## A0A337S574 (Histone H2A/H2B/H3 domain-containing protein), Felis catus

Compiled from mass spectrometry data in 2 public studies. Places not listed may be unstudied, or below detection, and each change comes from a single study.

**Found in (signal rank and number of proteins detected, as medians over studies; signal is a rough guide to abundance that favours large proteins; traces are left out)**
blood serum — no. 180 of 1600 (1 study)
connective tissue — no. 580 of 1800 (1 study)
skeletal muscle — no. 1300 of 2100 (1 study)